## Plasmodium falciparum PF3D7_0202000, Knob-associated histidine-rich protein

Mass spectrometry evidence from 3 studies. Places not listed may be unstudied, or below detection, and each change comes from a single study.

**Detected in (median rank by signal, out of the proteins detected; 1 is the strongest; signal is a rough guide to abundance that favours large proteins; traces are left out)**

- gametocytes | no. 65 of 4300 (1 study)
- cultured cells | no. 120 of 2300 (2 studies, 90 to 150)
- asexual blood stage (Plasmodium falciparum with Homo sapiens) | no. 420 of 5900 (1 study)